== Human plasma lipids 2 hours after a borage oil meal versus a control fat meal ==

In a blinded, placebo-controlled crossover study, the same healthy adults ate on different days either a meal with borage oil, rich in gamma-linolenic acid (GLA, 18:3 n-6), or a control meal with corn, safflower, sunflower and olive oils. Plasma taken 2 hours after each meal is compared, with each volunteer tested on several days. Because both meals deliver fat, this contrast highlights lipids that reflect the different fatty acid make-up of the oils.

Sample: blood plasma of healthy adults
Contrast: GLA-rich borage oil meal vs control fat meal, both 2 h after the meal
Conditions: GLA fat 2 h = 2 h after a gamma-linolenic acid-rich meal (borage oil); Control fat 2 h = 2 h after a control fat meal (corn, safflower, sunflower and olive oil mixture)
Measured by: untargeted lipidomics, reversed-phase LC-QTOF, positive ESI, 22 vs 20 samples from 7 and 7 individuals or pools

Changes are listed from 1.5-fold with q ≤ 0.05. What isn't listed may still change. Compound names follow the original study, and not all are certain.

Of 249 compounds compared, 15 were higher and none lower in “GLA fat 2 h” than in “Control fat 2 h”.

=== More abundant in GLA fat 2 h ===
TG 54:8; 36-fold, 22/22 agree
TG 54:9; 27-fold, 22/22 agree
TG 48:6; 22-fold, 22/22 agree
TG 58:4; 15-fold, 22/22 agree
TG 58:5; 8.2-fold, 22/22 agree
TG 60:6; 7.2-fold, 22/22 agree
TG 60:4; 7.1-fold, 22/22 agree
TG 52:6; 5.8-fold, 22/22 agree
TG 54:7; 5.8-fold, 22/22 agree
TG 60:5; 5.5-fold, 22/22 agree
TG 62:4; 5.1-fold, 22/22 agree
TG 48:5; 4.5-fold, 22/22 agree
TG 46:5; 4.4-fold, 22/22 agree
TG 64:3; 2.8-fold, 22/22 agree
TG 62:3; 2.5-fold, 22/22 agree

Every lipid passing the test is a triacylglycerol, and all are higher after the borage oil meal. The most affected are highly unsaturated species such as TG 54:8, TG 54:9 and TG 48:6, consistent with triacylglycerols carrying several 18:3 chains. The 20–22 samples per group are repeat test days from 7 volunteers, not separate people.